# PIP2-3 Uncharacterized protein, Glycine max

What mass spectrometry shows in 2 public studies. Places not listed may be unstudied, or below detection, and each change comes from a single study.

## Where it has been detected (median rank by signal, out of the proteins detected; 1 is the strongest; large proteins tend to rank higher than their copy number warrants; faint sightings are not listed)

leaf  #540 of 850 (1 study)
root  #2400 of 5500 (1 study)

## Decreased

flooding (2 days) vs non-flooded, in mutant line [roots including hypocotyl of 4-day-old soybean seedlings, flooding-tolerant mutant line]: 2.7-fold (n=3)